Bacillus subtilis iolS (Aldo-keto reductase IolS)

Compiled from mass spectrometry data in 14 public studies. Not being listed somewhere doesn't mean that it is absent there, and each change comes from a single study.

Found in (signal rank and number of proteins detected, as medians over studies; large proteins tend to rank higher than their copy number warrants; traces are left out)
spores and germinating cells  #130 of 1500 (1 study)
pellicle biofilm  #220 of 2500 (1 study)
spores  #180 of 1500 (2 studies, 98 to 260)
cultured cells  #230 of 1600 (9 studies, middle half 160 to 330)

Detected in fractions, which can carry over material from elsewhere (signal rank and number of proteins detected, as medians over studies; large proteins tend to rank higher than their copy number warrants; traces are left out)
cultured cells, cytosol  #130 of 800 (1 study)

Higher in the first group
Bacillus subtilis PY79 wild-type cells; 3% ethanol (60 min) vs untreated: 7.3x (n=3)
Bacillus subtilis PY79 cells with clean deletion of rsbRA-rsbS and all other stressosome components; 3% ethanol (60 min) vs untreated, in stressosome deletion strain: 7x (n=3)
Bacillus subtilis PY79 cells with stop codons in rsbRA and rsbS and deletion of other stressosome components; 3% ethanol (60 min) vs untreated, in rsbRA/rsbS stop-codon strain: 5.9x (n=3)
Bacillus subtilis cultures grown in LB medium at 37 °C; 15 min at 54 °C vs before heat shock, wild type: 2.1x (n=3)
Bacillus subtilis cultures grown in LB medium at 37 °C; 30 min at 54 °C vs before heat shock, wild type: 2.4x (n=3)
Bacillus subtilis cultures grown in LB medium at 37 °C; 60 min at 54 °C vs before heat shock, wild type: 2.4x (n=3)
Bacillus subtilis cultures grown in LB medium at 37 °C; 15 min at 54 °C vs before heat shock, ymcA deletion: 2.3x (n=3); this study has 2 more such comparisons
Bacillus subtilis 168 cells grown in LB; transition phase vs late exponential phase, wild type: 1.6x (n=4)
Bacillus subtilis 168 cells grown in LB; transition phase vs late exponential phase, ymcA deletion: 1.8x (n=4)
Bacillus subtilis 168 cells grown in LB; transition phase vs late exponential phase, (p)ppGpp0 mutant: 1.5x (n=4)
Bacillus subtilis 168 cells grown in LB; transition phase vs late exponential phase, (p)ppGpp0 ymcA double mutant: 1.6x (n=4)
pellicle biofilm of Bacillus subtilis NCIB 3610; 20 h vs 8 h of biofilm growth: 1.6x (n=3)
pellicle biofilm of Bacillus subtilis NCIB 3610; 32 h vs 8 h of biofilm growth: 1.7x (n=3)